**Ceacam20, Cell adhesion molecule CEACAM20, Mus musculus**

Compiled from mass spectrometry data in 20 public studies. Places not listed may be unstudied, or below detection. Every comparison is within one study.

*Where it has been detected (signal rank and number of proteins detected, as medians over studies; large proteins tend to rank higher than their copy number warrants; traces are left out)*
feces (microbial community with Mus musculus)	no. 520 of 750 (1 study)
colon epithelial cells	no. 1900 of 6800 (3 studies, 1800 to 3600)
small intestine epithelium	no. 1800 of 4900 (1 study)
small intestine	no. 2200 of 6000 (2 studies, 1100 to 3300)
intestinal epithelial cells	no. 2600 of 7300 (1 study)
ileum	no. 2500 of 6100 (1 study)
colon epithelium (Mus musculus with Citrobacter rodentium)	no. 2700 of 6300 (1 study)
jejunum	no. 3500 of 7600 (2 studies, 1400 to 5700)
distal colon	no. 3100 of 6000 (1 study)
intestine	no. 4100 of 7800 (2 studies, 3600 to 4500)
proximal colon	no. 3700 of 5900 (1 study)
large intestine	no. 4600 of 7300 (1 study)
colon	no. 5200 of 8800 (3 studies, 4300 to 5800)

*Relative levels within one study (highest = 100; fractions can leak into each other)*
small intestine 100, large intestine 14

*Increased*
C. rodentium-attached vs non-attached cells, wild-type infection at 6 dpi [EpCAM+ colonic epithelial cells sorted from distal colon of C57BL/6 mice]: 1.6-fold (n=3)
postnatal day 5 vs day 2 [oocytes isolated from mouse ovaries]: 3.3-fold (n=6)
postnatal day 15 vs day 10 [oocytes isolated from mouse ovaries]: 1.8-fold (n=6)

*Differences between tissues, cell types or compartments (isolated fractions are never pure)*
villi vs crypts, both pair-fed [Mus musculus]: 2.9-fold higher (n=7)